TAF15 (Uncharacterized protein) in Sus scrofa

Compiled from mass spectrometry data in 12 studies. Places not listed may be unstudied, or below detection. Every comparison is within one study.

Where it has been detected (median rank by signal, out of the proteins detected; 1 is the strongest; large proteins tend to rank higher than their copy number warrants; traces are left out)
• endometrium [#770 of 5100 (1 study)]
• pancreas [#1100 of 6900 (1 study)]
• proximal colon [#960 of 3500 (1 study)]
• longissimus dorsi muscle [#1200 of 5100 (1 study)]
• jejunum [#1200 of 3500 (1 study)]
• granulosa cells [#1500 of 4300 (1 study)]
• distal colon [#1300 of 3200 (1 study)]
• ileum [#1400 of 3300 (1 study)]
• kidney [#1400 of 3300 (1 study)]
• airway leukocytes [#1500 of 2400 (1 study)]
• liver [#2300 of 5600 (1 study)]
• cecum [#1900 of 3500 (1 study)]
• lung [#2800 of 4600 (1 study)]
• right atrium [#3000 of 5200 (1 study)]
• left ventricle [#3100 of 5000 (1 study)]
• lung [#3500 of 6100 (1 study)]
• left atrium [#3200 of 5200 (1 study)]
• right ventricle [#3300 of 5000 (1 study)]
• anterior pituitary cells [#4000 of 6400 (1 study)]

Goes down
• longissimus dorsi muscle of large-body Lijiang pigs | 6 months vs 0 months old, large-body Lijiang pigs | 2.9x (n=3)